Title: secF – Protein-export membrane protein SecF, Acinetobacter baumannii

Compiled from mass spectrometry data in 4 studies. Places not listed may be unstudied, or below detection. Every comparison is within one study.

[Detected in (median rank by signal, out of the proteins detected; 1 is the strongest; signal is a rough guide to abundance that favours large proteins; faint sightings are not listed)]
cultured cells: no. 940 of 2000 (2 studies, 760 to 1100)

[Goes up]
cultured Acinetobacter baumannii multi-drug resistant environmental strain AB472 cells grown in LB broth | lyophilized vs flash-frozen cell pellets before bead-beating | 13x (n=5)

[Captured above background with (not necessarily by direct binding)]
Acinetobacter baumannii ATCC 17978 cultures, streptavidin pull-downs after photoaffinity labelling | 1x MIC photoaffinity probe with UV vs DMSO control without probe | quantified only in 1x probe (n=4)
Acinetobacter baumannii ATCC 17978 cultures, streptavidin pull-downs after photoaffinity labelling | 1x MIC photoaffinity probe with UV vs the same probe without UV | quantified only in 1x probe (n=4)